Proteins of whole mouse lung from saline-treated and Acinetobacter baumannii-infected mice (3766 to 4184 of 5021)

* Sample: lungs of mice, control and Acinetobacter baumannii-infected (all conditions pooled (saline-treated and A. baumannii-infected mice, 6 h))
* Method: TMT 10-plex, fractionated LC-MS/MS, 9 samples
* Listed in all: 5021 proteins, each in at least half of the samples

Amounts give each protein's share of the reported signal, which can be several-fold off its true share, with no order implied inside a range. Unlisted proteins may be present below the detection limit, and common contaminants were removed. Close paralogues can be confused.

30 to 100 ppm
Gene name	Accession	Description
5730455P16Rik	Q9CYI0	Protein Njmu-R1
Abca5	Q8K448	Cholesterol transporter ABCA5
Abca9	Q8K449	ATP-binding cassette sub-family A member 9
Abhd10	Q6PE15	Palmitoyl-protein thioesterase ABHD10, mitochondrial
Abhd11	Q8K4F5	sn-1-specific diacylglycerol lipase ABHD11
Abhd12	Q99LR1	Lysophosphatidylserine lipase ABHD12
Abracl	Q4KML4	Costars family protein ABRACL
Acot11	Q8VHQ9	Acyl-coenzyme A thioesterase 11
Acp6	Q8BP40	Lysophosphatidic acid phosphatase type 6
Acsm1	Q91VA0	Acyl-coenzyme A synthetase ACSM1, mitochondrial
Acy3	Q91XE4	N-acyl-aromatic-L-amino acid amidohydrolase (carboxylate-forming)
Adam17	Q9Z0F8	Disintegrin and metalloproteinase domain-containing protein 17
Adgrg6	Q6F3F9	Adhesion G-protein coupled receptor G6
Agpat5	Q9D1E8	1-acyl-sn-glycerol-3-phosphate acyltransferase epsilon
Ahsp	Q9CY02	Alpha-hemoglobin-stabilizing protein
Aifm2	Q8BUE4	Ferroptosis suppressor protein 1
Akt1s1	Q9D1F4	Proline-rich AKT1 substrate 1
Aldoc	P05063	Fructose-bisphosphate aldolase C
Alg5	Q9DB25	Dolichyl-phosphate beta-glucosyltransferase
Anapc7	Q9WVM3	Anaphase-promoting complex subunit 7
Angel2	Q8K1C0	Protein angel homolog 2
Angpt1	O08538	Angiopoietin-1
Anp32b	Q9EST5	Acidic leucine-rich nuclear phosphoprotein 32 family member B
Anp32e	P97822	Acidic leucine-rich nuclear phosphoprotein 32 family member E
Antxr2	Q6DFX2	Anthrax toxin receptor 2
Ap1m2	Q9WVP1	AP-1 complex subunit mu-2
Aplp2	Q06335	Amyloid beta precursor like protein 2
Apobr	Q8VBT6	Apolipoprotein B receptor
Apoc4	Q61268	Apolipoprotein C-IV
Arglu1	Q3UL36	Arginine and glutamate-rich protein 1
Arhgap23	Q69ZH9	Rho GTPase-activating protein 23
Arhgap26	Q6ZQ82	Rho GTPase-activating protein 26
Arhgef28	P97433	Rho guanine nucleotide exchange factor 28
Arih2	Q9Z1K6	E3 ubiquitin-protein ligase ARIH2
Armcx3	Q8BHS6	Armadillo repeat-containing X-linked protein 3
Art4	Q9CRA0	Ecto-ADP-ribosyltransferase 4
Atp6v1f	Q9D1K2	V-type proton ATPase subunit F
Atp9b	P98195	Probable phospholipid-transporting ATPase IIB
Atxn3	Q9CVD2	Ataxin-3
Aup1	P70295	Lipid droplet-regulating VLDL assembly factor AUP1
Bacc1	Q9DCT6	BPTF-associated chromatin complex component 1
Bcap29	Q61334	B-cell receptor-associated protein 29
Bltp3b	A2RSJ4	Bridge-like lipid transfer protein family member 3B
Bmp2k	Q91Z96	BMP-2-inducible protein kinase
Brap	Q99MP8	BRCA1-associated protein
Brcc3	P46737	Lys-63-specific deubiquitinase BRCC36
Bsdc1	Q80Y55	BSD domain-containing protein 1
Btaf1	E9QAE3	B-TFIID TATA-box-binding protein-associated factor 1
C1qb	P14106	Complement C1q subcomponent subunit B
C1s1/C1s2	Q8CG14	Complement C1s-1 subcomponent
C8g	Q8VCG4	Complement component C8 gamma chain
Calcoco1	Q8CGU1	Calcium-binding and coiled-coil domain-containing protein 1
Carm1	Q9WVG6	Histone-arginine methyltransferase CARM1
Cbx1	P83917	Chromobox protein homolog 1
Ccdc124	Q9D8X2	Coiled-coil domain-containing protein 124
Ccdc51	Q3URS9	Mitochondrial potassium channel
Ccn2	P29268	CCN family member 2
Ccny	Q8BGU5	Cyclin-Y
Ccnyl1	D3YUJ3	Cyclin-Y-like protein 1
Cd163	Q2VLH6	Scavenger receptor cysteine-rich type 1 protein M130
Cdc16	Q8R349	Cell division cycle protein 16 homolog
Celf1	P28659	CUGBP Elav-like family member 1
Cep170b	Q80U49	Centrosomal protein of 170 kDa protein B
Cers2	Q924Z4	Ceramide synthase 2
Chchd4	Q8VEA4	Mitochondrial intermembrane space import and assembly protein 40
Cimap1b	Q5M8M2	Ciliary microtubule associated protein 1B
Clec11a	O88200	C-type lectin domain family 11 member A
Cnrip1	Q5M8N0	CB1 cannabinoid receptor-interacting protein 1
Coa3	Q9D2R6	Cytochrome c oxidase assembly factor 3 homolog, mitochondrial
Colgalt2	Q6NVG7	Procollagen galactosyltransferase 2
Commd5	Q8R395	COMM domain-containing protein 5
Coq5	Q9CXI0	2-methoxy-6-polyprenyl-1,4-benzoquinol methylase, mitochondrial
Cpd	O89001	Carboxypeptidase D
Cpped1	Q8BFS6	Serine/threonine-protein phosphatase CPPED1
Crispld2	Q8BZQ2	Cysteine-rich secretory protein LCCL domain-containing 2
Crot	Q9DC50	Peroxisomal carnitine O-octanoyltransferase
Csnk1g2/Csnk1g3	Q8BVP5	Casein kinase I isoform gamma-2
Ctcf	Q61164	Transcriptional repressor CTCF
Ctdp1	Q7TSG2	RNA polymerase II subunit A C-terminal domain phosphatase
Ctr9	Q62018	RNA polymerase-associated protein CTR9 homolog
Cyp20a1	Q8BKE6	Cytochrome P450 20A1
Cystm1	Q8K353	Cysteine-rich and transmembrane domain-containing protein 1
Cyth3	O08967	Cytohesin-3
Dap	Q91XC8	Death-associated protein 1
Dcakd	Q8BHC4	Dephospho-CoA kinase domain-containing protein
Dctn6	Q9WUB4	Dynactin subunit 6
Dda1	Q9D9Z5	DET1- and DDB1-associated protein 1
Dennd2b	Q924W7	DENN domain-containing protein 2B
Dera	Q91YP3	Deoxyribose-phosphate aldolase
Dguok	Q9QX60	Deoxyguanosine kinase, mitochondrial
Dhcr24	Q8VCH6	Delta(24)-sterol reductase
Dhcr7	O88455	7-dehydrocholesterol reductase
Dhrs7b	Q99J47	Dehydrogenase/reductase SDR family member 7B
Diablo	Q9JIQ3	Diablo IAP-binding mitochondrial protein
Dip2c	B2RQ71	Dip2c protein
Dnaaf10	Q8BGF3	Dynein axonemal assembly factor 10
Dnajb6	O54946	DnaJ homolog subfamily B member 6
Dnajc17	Q91WT4	DnaJ homolog subfamily C member 17
Dnajc2	P54103	DnaJ homolog subfamily C member 2
Dnali1	Q8BVN8	Axonemal dynein light intermediate polypeptide 1
Dock10	Q8BZN6	Dedicator of cytokinesis protein 10
Dr1	Q91WV0	Protein Dr1
E2f4	Q8R0K9	Transcription factor E2F4
Ear7	Q923L7	Eosinophil-associated ribonuclease 7
Edc3	Q8K2D3	Enhancer of mRNA-decapping protein 3
Eef1a2	P62631	Elongation factor 1-alpha 2
Eefsec	Q9JHW4	Selenocysteine-specific elongation factor
Efhc1	Q9D9T8	EF-hand domain-containing protein 1
Egfl7	Q9QXT5	Epidermal growth factor-like protein 7
Elac2	Q80Y81	Zinc phosphodiesterase ELAC protein 2
Elmsan1	E9Q2I4	Mitotic deacetylase associated SANT domain protein
Eloa	Q8CB77	Elongin-A
Elp2	Q91WG4	Elongator complex protein 2
Emc7	Q9EP72	Endoplasmic reticulum membrane protein complex subunit 7
Emid1	Q91VF5	EMI domain-containing protein 1
Eml3	Q8VC03	Echinoderm microtubule-associated protein-like 3
Emp2	O88662	Epithelial membrane protein 2
Enah	Q03173	Protein enabled homolog
Endog	O08600	Endonuclease G, mitochondrial
Epha2	Q03145	Ephrin type-A receptor 2
Ephb3	P54754	Ephrin type-B receptor 3
Ephb4	P54761	Ephrin type-B receptor 4
Evi5	P97366	Ecotropic viral integration site 5 protein
Exoc6	Q8R313	Exocyst complex component 6
Exosc10	P56960	Exosome complex component 10
Exosc6	Q8BTW3	Exosome complex component MTR3
F12	Q80YC5	Coagulation factor XII
F630007L15Rik	Q3U4K5	Envelope protein
Fabp1	P12710	Fatty acid-binding protein, liver
Fadd	Q61160	FAS-associated death domain protein
Fahd1	Q8R0F8	Oxaloacetate tautomerase FAHD1, mitochondrial
Fam50a	Q9WV03	Protein FAM50A
Fam76b	Q80XP8	Protein FAM76B
Far1	Q922J9	Fatty acyl-CoA reductase 1
Fbxl20	Q9CZV8	F-box/LRR-repeat protein 20
Fcgrt	Q61559	IgG receptor FcRn large subunit p51
Fgf1	P61148	Fibroblast growth factor 1
Flad1	Q8R123	FAD synthase
Gaa	P70699	Lysosomal alpha-glucosidase
Gabarap	Q9DCD6	Gamma-aminobutyric acid receptor-associated protein
Gabarapl2	P60521	Gamma-aminobutyric acid receptor-associated protein-like 2
Gabpb1	Q00420	GA-binding protein subunit beta-1
Galt	Q03249	Galactose-1-phosphate uridylyltransferase
Gbe1	Q9D6Y9	1,4-alpha-glucan-branching enzyme
Gbp3	Q61107	Guanylate-binding protein 3
Gbp6	A0A0G2JDV3	Guanylate-binding protein 6
Gcat	O88986	2-amino-3-ketobutyrate coenzyme A ligase, mitochondrial
Gcc1	Q9D4H2	GRIP and coiled-coil domain-containing protein 1
Ghitm	Q91VC9	Growth hormone-inducible transmembrane protein
Gid8	Q9D7M1	Glucose-induced degradation protein 8 homolog
Gm20441	G3UYJ7	Predicted gene 20441
Gm42715	A0A087WNX7	Predicted gene 42715
Gnaz	O70443	Guanine nucleotide-binding protein G(z) subunit alpha
Gng2	P63213	Guanine nucleotide-binding protein G(I)/G(S)/G(O) subunit gamma-2
Gnl3	Q8CI11	Guanine nucleotide-binding protein-like 3
Grb7	Q03160	Growth factor receptor-bound protein 7
Gsk3a	Q2NL51	Glycogen synthase kinase-3 alpha
Gstt2	Q61133	Glutathione S-transferase theta-2
H1fx	Q80ZM5	H1 histone family, member X
H2-Q4	Q95H92	H2-gs10 protein
Hars2	Q99KK9	Histidine--tRNA ligase, mitochondrial
Hbs1l	Q69ZS7	HBS1-like protein
Hccs	P53702	Holocytochrome c-type synthase
Heatr5a	Q5PRF0	HEAT repeat-containing protein 5A
Hexa	P29416	Beta-hexosaminidase subunit alpha
Hint2	Q9D0S9	Adenosine 5'-monophosphoramidase HINT2
Hsbp1	Q9CQZ1	Heat shock factor-binding protein 1
Hsdl1	Q8BTX9	Inactive hydroxysteroid dehydrogenase-like protein 1
Htatip2	Q9Z2G9	Protein HTATIP2
Ilf2	Q9CXY6	Interleukin enhancer-binding factor 2
Ints5	Q8CHT3	Integrator complex subunit 5
Iqsec2	Q5DU25	IQ motif and SEC7 domain-containing protein 2
Irf3	P70671	Interferon regulatory factor 3
Itprid2	Q922B9	Protein ITPRID2
Jph2	Q9ET78	Junctophilin-2
Katna1	Q9WV86	Katanin p60 ATPase-containing subunit A1
Kbtbd11	Q8BNW9	Kelch repeat and BTB domain-containing protein 11
Kcnab2	P62482	Voltage-gated potassium channel subunit beta-2
Kdm3b	Q6ZPY7	Lysine-specific demethylase 3B
Kif3a	P28741	Kinesin-like protein KIF3A
Klc3	Q91W40	Kinesin light chain 3
Kpna2	P52293	Importin subunit alpha-1
L3hypdh	Q9CXA2	Trans-L-3-hydroxyproline dehydratase
Las1l	A2BE28	Ribosomal biogenesis protein LAS1L
Limd2	Q8BGB5	LIM domain-containing protein 2
Lmf2	Q8C3X8	Lipase maturation factor 2
LOC207685	Q9D8W4	Anti-human Langerin 2G3 lambda chain
Lratd2	D3YXJ5	LRAT domain-containing 1
Lsm4	Q9QXA5	U6 snRNA-associated Sm-like protein LSm4
Lyar	Q08288	Cell growth-regulating nucleolar protein
Lyve1	Q8BHC0	Lymphatic vessel endothelial hyaluronic acid receptor 1
Maco1	Q7TQE6	Macoilin
Maip1	Q8BHE8	m-AAA protease-interacting protein 1, mitochondrial
Man1b1	A2AJ15	Endoplasmic reticulum mannosyl-oligosaccharide 1,2-alpha-mannosidase
Man2b1	O09159	Lysosomal alpha-mannosidase
Map4k4	P97820	Mitogen-activated protein kinase kinase kinase kinase 4
Map6	Q7TSJ2	Microtubule-associated protein 6
Mboat7	Q8CHK3	Membrane-bound acylglycerophosphatidylinositol O-acyltransferase MBOAT7
Mcm3	P25206	DNA replication licensing factor MCM3
Mepce	Q8K3A9	7SK snRNA methylphosphate capping enzyme
Met	P16056	Hepatocyte growth factor receptor
Mfap1b/Mfap1a	C0HKD9	Microfibrillar-associated protein 1B
Mfap2	P55002	Microfibrillar-associated protein 2
Mff	Q6PCP5	Mitochondrial fission factor
Mgl2	Q8JZN1	Macrophage galactose N-acetyl-galactosamine-specific lectin 2
Mical2	Q8BML1	[F-actin]-monooxygenase MICAL2
Mindy2	Q6PDI6	Ubiquitin carboxyl-terminal hydrolase MINDY-2
Mix23	Q8R3Q6	Protein MIX23
Mmab	Q9D273	Corrinoid adenosyltransferase MMAB
Mmp2	P33434	72 kDa type IV collagenase
Mmp8	O70138	Neutrophil collagenase
Mob2	Q8VI63	MOB kinase activator 2
Mob4	Q6PEB6	MOB-like protein phocein
Mocs3	A2BDX3	Adenylyltransferase and sulfurtransferase MOCS3
Mpc2	Q9D023	Mitochondrial pyruvate carrier 2
Mpz	P27573	Myelin protein P0
Mre11	Q61216	Double-strand break repair protein MRE11
Mrpl11	Q9CQF0	Large ribosomal subunit protein uL11m
Mrpl18	Q9CQL5	Large ribosomal subunit protein uL18m
Mrpl4	Q9DCU6	Large ribosomal subunit protein uL4m
Mrpl53	Q9D1H8	Large ribosomal subunit protein mL53
Mrps35	Q8BJZ4	Small ribosomal subunit protein mS35
Mrps5	Q99N87	Small ribosomal subunit protein uS5m
Msh2	P43247	DNA mismatch repair protein Msh2
Myo9a	Q8C170	Unconventional myosin-IXa
Naglu	O88325	Alpha-N-acetylglucosaminidase
Nasp	Q99MD9	Nuclear autoantigenic sperm protein
Nat2	P50295	Arylamine N-acetyltransferase 2
Ncbp1	Q3UYV9	Nuclear cap-binding protein subunit 1
Ncbp2	Q9CQ49	Nuclear cap-binding protein subunit 2
Ncor2	Q9WU42	Nuclear receptor corepressor 2
Ndufb3	Q9CQZ6	NADH dehydrogenase [ubiquinone] 1 beta subcomplex subunit 3
Ndufb8	Q9D6J5	NADH dehydrogenase [ubiquinone] 1 beta subcomplex subunit 8, mitochondrial
Nelfa	Q8BG30	Negative elongation factor A
Nhp2	Q9CRB2	H/ACA ribonucleoprotein complex subunit 2
Nop16	Q9CPT5	Nucleolar protein 16
Nppa	P05125	Natriuretic peptides A
Nradd	Q8CJ26	Death domain-containing membrane protein NRADD
Nrcam	Q810U4	Neuronal cell adhesion molecule
Nrgn	P60761	Neurogranin
Nt5c3a	Q9D020	Cytosolic 5'-nucleotidase 3A
Nubp2	Q9R061	Cytosolic Fe-S cluster assembly factor NUBP2
Nucks1	Q80XU3	Nuclear ubiquitous casein and cyclin-dependent kinase substrate 1
Nudcd2	Q9CQ48	NudC domain-containing protein 2
Nudt2	P56380	Bis(5'-nucleosyl)-tetraphosphatase [asymmetrical]
Nup37	Q9CWU9	Nucleoporin Nup37
Nup58	Q8R332	Nucleoporin p58/p45
Nup62	Q63850	Nuclear pore glycoprotein p62
Odad2	B2RY50	Outer dynein arm-docking complex subunit 2
Orm2	P07361	Alpha-1-acid glycoprotein 2
Otud7b	B2RUR8	OTU domain-containing protein 7B
Pafah1b2	Q61206	Platelet-activating factor acetylhydrolase IB subunit alpha2
Pam	P97467	Peptidyl-glycine alpha-amidating monooxygenase
Papss2	O88428	Bifunctional 3'-phosphoadenosine 5'-phosphosulfate synthase 2
Parvb	Q9ES46	Beta-parvin
Pcf11	G3X9Z4	Pre-mRNA cleavage complex 2 protein Pcf11
Pcyox1l	Q8C7K6	Prenylcysteine oxidase 1-like
Pdcl	Q9DBX2	Phosducin-like protein
Pde12	Q3TIU4	2',5'-phosphodiesterase 12
Pdlim4	P70271	PDZ and LIM domain protein 4
Pex14	Q9R0A0	Peroxisomal membrane protein PEX14
Pgap1	Q3UUQ7	GPI inositol-deacylase
Pgghg	Q8BP56	Protein-glucosylgalactosylhydroxylysine glucosidase
Phf14	Q9D4H9	PHD finger protein 14
Phkb	Q7TSH2	Phosphorylase b kinase regulatory subunit beta
Phospho1	Q8R2H9	Phosphoethanolamine/phosphocholine phosphatase
Pi4kb	Q8BKC8	Phosphatidylinositol 4-kinase beta
Pik3ca	P42337	Phosphatidylinositol 4,5-bisphosphate 3-kinase catalytic subunit alpha isoform
Pikfyve	Q9Z1T6	1-phosphatidylinositol 3-phosphate 5-kinase
Pin4	Q9CWW6	Peptidyl-prolyl cis-trans isomerase NIMA-interacting 4
Pla2g15	Q8VEB4	Lysosomal phospholipase A and acyltransferase
Plekha1	Q8BUL6	Pleckstrin homology domain-containing family A member 1
Plekhm2	Q80TQ5	Pleckstrin homology domain-containing family M member 2
Polr2e	Q80UW8	DNA-directed RNA polymerases I, II, and III subunit RPABC1
Pom121	Q8K3Z9	Nuclear envelope pore membrane protein POM 121
Ppat	Q8CIH9	Amidophosphoribosyltransferase
Ppfia2	Q8BSS9	Liprin-alpha-2
Ppp2r2d	Q925E7	Serine/threonine-protein phosphatase 2A 55 kDa regulatory subunit B delta isoform
Ppp4r2	Q0VGB7	Serine/threonine-protein phosphatase 4 regulatory subunit 2
Prkch	P23298	Protein kinase C eta type
Prkcz	Q02956	Protein kinase C zeta type
Prkx	Q922R0	cAMP-dependent protein kinase catalytic subunit PRKX
Proser2	Q8C5R2	Proline and serine-rich protein 2
Prpf38b	Q80SY5	Pre-mRNA-splicing factor 38B
Prpsap2	Q8R574	Phosphoribosyl pyrophosphate synthase-associated protein 2
Prrc1	Q3UPH1	Protein PRRC1
Psph	Q99LS3	Phosphoserine phosphatase
Ptpn13	Q64512	Tyrosine-protein phosphatase non-receptor type 13
Rab13	Q9DD03	Ras-related protein Rab-13
Rab27a	Q9ERI2	Ras-related protein Rab-27A
Rabggta	Q9JHK4	Geranylgeranyl transferase type-2 subunit alpha
Ranbp9	P69566	Ran-binding protein 9
Rapgef2	Q8CHG7	Rap guanine nucleotide exchange factor 2
Rapgef3	Q8VCC8	Rap guanine nucleotide exchange factor 3
Rapgef5	Q8C0Q9	Rap guanine nucleotide exchange factor 5
Rapgef6	Q5NCJ4	Rap guanine nucleotide exchange factor (GEF) 6
Rbm12b2/Rbm12b1	Q66JV4	RNA-binding protein 12B-B
Rbm6	O88720	MKIAA4015 protein
Rbmx	Q9WV02	RNA-binding motif protein, X chromosome
Rcor1	Q8CFE3	REST corepressor 1
Rftn1	Q6A0D4	Raftlin
Rhot1	Q8BG51	Mitochondrial Rho GTPase 1
Riok3	Q9DBU3	Serine/threonine-protein kinase RIO3
Riox1	Q9JJF3	Ribosomal oxygenase 1
Rnase4	Q9JJH1	Ribonuclease 4
Rnf114	Q9ET26	E3 ubiquitin-protein ligase RNF114
Rnf14	Q9JI90	E3 ubiquitin-protein ligase RNF14
Rnf20	Q5DTM8	E3 ubiquitin-protein ligase BRE1A
Rps6ka5	Q8C050	Ribosomal protein S6 kinase alpha-5
Rragc/Rragd	Q99K70	Ras-related GTP-binding protein C
Rwdd4	Q9CPR1	RWD domain-containing protein 4
Saal1	Q9D2C2	Protein SAAL1
Scamp2	Q9ERN0	Secretory carrier-associated membrane protein 2
Scnn1a	Q61180	Epithelial sodium channel subunit alpha
Scyl1	Q9EQC5	N-terminal kinase-like protein
Selenoo	Q9DBC0	Protein adenylyltransferase SelO, mitochondrial
Sema3e	P70275	Semaphorin-3E
Sepsecs	Q6P6M7	O-phosphoseryl-tRNA(Sec) selenium transferase
Serpina3g	Q5I2A0	Serine protease inhibitor A3G
Serpina3m	Q03734	Serine protease inhibitor A3M
Setd2	E9Q5F9	Histone-lysine N-methyltransferase SETD2
Setd3	Q91WC0	Actin-histidine N-methyltransferase
Sf3b5	Q923D4	Splicing factor 3B subunit 5
Sf3b6	P59708	Splicing factor 3B subunit 6
Sgcb	P82349	Beta-sarcoglycan
Sh2b1	Q91ZM2	SH2B adapter protein 1
Shroom2	A2ALU4	Protein Shroom2
Sigirr	Q9JLZ8	Single Ig IL-1-related receptor
Sirt5	Q8K2C6	NAD-dependent protein deacylase sirtuin-5, mitochondrial
Sirt7	Q8BKJ9	NAD-dependent protein deacetylase sirtuin-7
Slc14a1	Q8VHL0	Urea transporter 1
Slc1a5	P51912	Neutral amino acid transporter B(0)
Slc22a23	Q3UHH2	Solute carrier family 22 member 23
Slc23a2	Q9EPR4	Solute carrier family 23 member 2
Slc25a13	Q9QXX4	Electrogenic aspartate/glutamate antiporter SLC25A13, mitochondrial
Slc25a23	Q6GQS1	Mitochondrial adenyl nucleotide antiporter SLC25A23
Slc25a46	Q9CQS4	Mitochondrial outer membrane protein SLC25A46
Slc6a14	Q9JMA9	Sodium- and chloride-dependent neutral and basic amino acid transporter B(0+)
Slc6a9	P28571	Sodium- and chloride-dependent glycine transporter 1
Smad5/Smad1	P97454	Mothers against decapentaplegic homolog 5
Smarcd1	Q61466	SWI/SNF-related matrix-associated actin-dependent regulator of chromatin subfamily D member 1
Snapin	Q9Z266	SNARE-associated protein Snapin
Snrpe	P62305	Small nuclear ribonucleoprotein E
Snx13	Q6PHS6	Sorting nexin-13
Snx14	Q8BHY8	Sorting nexin-14
Snx17	Q8BVL3	Sorting nexin-17
Soat1	Q61263	Sterol O-acyltransferase 1
Sos2/Sos1	Q02384	Son of sevenless homolog 2
Spg21	Q9CQC8	Maspardin
Srpk1	O70551	SRSF protein kinase 1
Srsf11	E9Q6E5	Serine/arginine-rich-splicing factor 11
Stambp	Q9CQ26	STAM-binding protein
Steap4	Q923B6	Metalloreductase STEAP4
Sting1	Q3TBT3	Stimulator of interferon genes protein
Stk26	Q99JT2	Serine/threonine-protein kinase 26
Stx11	Q9D3G5	Syntaxin-11
Stx18	Q8VDS8	Syntaxin-18
Stx2	Q00262	Syntaxin-2
Stx5	Q8K1E0	Syntaxin-5
Sult1d1	Q3UZZ6	Sulfotransferase 1 family member D1
Taf9/Taf9b	Q8VI33	Transcription initiation factor TFIID subunit 9
Tars2	Q3UQ84	Threonine--tRNA ligase, mitochondrial
Tbc1d1	Q60949	TBC1 domain family member 1
Tbce	Q8CIV8	Tubulin-specific chaperone E
Tcirg1	Q9JL12	V-type proton ATPase subunit a
Tgfb2	P27090	Transforming growth factor beta-2 proprotein
Timm8b	P62077	Mitochondrial import inner membrane translocase subunit Tim8 B
Tlr3	Q99MB1	Toll-like receptor 3
Tmem100	Q9CQG9	Transmembrane protein 100
Tmem33	Q9CR67	Transmembrane protein 33
Tmem9b/Tmem9	Q9JJR8	Transmembrane protein 9B
Tmf1	B9EKI3	TATA element modulatory factor
Tmx2	Q9D710	Thioredoxin-related transmembrane protein 2
Tnfaip8	Q921Z5	Tumor necrosis factor alpha-induced protein 8
Tnpo2	Q99LG2	Transportin-2
Tnpo3	Q6P2B1	Transportin-3
Tnrc6b	Q8BKI2	Trinucleotide repeat-containing gene 6B protein
Tollip	Q9QZ06	Toll-interacting protein
Tomm40	Q9QYA2	Mitochondrial import receptor subunit TOM40 homolog
Tor1b	Q9ER41	Torsin-1B
Tp53bp1	P70399	TP53-binding protein 1
Tpcn1	Q9EQJ0	Two pore calcium channel protein 1
Tprg1l	Q9DBS2	Tumor protein p63-regulated gene 1-like protein
Traf1	P39428	TNF receptor-associated factor 1
Traf2	P39429	TNF receptor-associated factor 2
Trappc11	B2RXC1	Trafficking protein particle complex subunit 11
Trappc2	Q9CQP2	Trafficking protein particle complex subunit 2
Triap1	Q9D8Z2	TP53-regulated inhibitor of apoptosis 1
Trim65	Q8BFW4	E3 ubiquitin-protein ligase TRIM65
Trio	Q0KL02	Triple functional domain protein
Trmt2a	Q8BNV1	tRNA (uracil-5-)-methyltransferase homolog A
Trp53i11	Q4QQM4	Tumor protein p53-inducible protein 11
Tsc1	Q9EP53	Hamartin
Tspan7	Q62283	Tetraspanin-7
Tuba8	Q9JJZ2	Tubulin alpha-8 chain
Txnip	Q8BG60	Thioredoxin-interacting protein
Txnrd3	Q99MD6	Thioredoxin reductase 3
Ube2g2	P60605	Ubiquitin-conjugating enzyme E2 G2
Ube2r2	Q6ZWZ2	Ubiquitin-conjugating enzyme E2 R2
Ubl4a	P21126	Ubiquitin-like protein 4A
Ubp1	Q811S7	Upstream-binding protein 1
Ubqln2	Q9QZM0	Ubiquilin-2
Usp10	P52479	Ubiquitin carboxyl-terminal hydrolase 10
Usp39	Q3TIX9	Ubiquitin carboxyl-terminal hydrolase 39
Utp18	Q5SSI6	U3 small nucleolar RNA-associated protein 18 homolog
Uvrag	Q8K245	UV radiation resistance-associated protein
Vps16	Q920Q4	Vacuolar protein sorting-associated protein 16 homolog
Vsir	Q9D659	V-type immunoglobulin domain-containing suppressor of T-cell activation
Wdfy1	E9Q4P1	WD repeat and FYVE domain-containing protein 1
Wdr6	Q99ME2	tRNA (34-2'-O)-methyltransferase regulator WDR6
Wtap	Q9ER69	Pre-mRNA-splicing regulator WTAP
Xrcc1	Q60596	DNA repair protein XRCC1
Yod1	Q8CB27	Ubiquitin thioesterase OTU1
Ythdf3	Q8BYK6	YTH domain-containing family protein 3
Zfyve19	Q9DAZ9	Abscission/NoCut checkpoint regulator
Znf622	Q91VY9	Cytoplasmic 60S subunit biogenesis factor ZNF622
Znf706	Q9D115	Zinc finger protein 706
Znfx1	Q8R151	NFX1-type zinc finger-containing protein 1
Zwint	Q9CQU5	Outer kinetochore KNL1 complex subunit ZWINT